== Ixodes ricinus putative prohibitin (A0A131Y2B4) ==

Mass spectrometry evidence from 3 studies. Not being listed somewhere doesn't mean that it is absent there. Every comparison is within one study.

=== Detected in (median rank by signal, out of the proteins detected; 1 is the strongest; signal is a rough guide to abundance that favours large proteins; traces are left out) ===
- midgut	rank 130 of 430 (3 studies, 74 to 200)

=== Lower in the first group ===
- 3 days of feeding vs unfed, in midgut of adult female Ixodes ricinus ticks: 1.6× (n=3)
- 5 days of feeding vs unfed, in midgut of adult female Ixodes ricinus ticks: 2.4× (n=3)
- 4 days after detachment vs unfed, in midgut of adult female Ixodes ricinus ticks: 3.2× (n=3)
- 6 days after detachment vs unfed, in midgut of adult female Ixodes ricinus ticks: 3.8× (n=3)
- 11 days after detachment vs unfed, in midgut of adult female Ixodes ricinus ticks: 3.4× (n=3)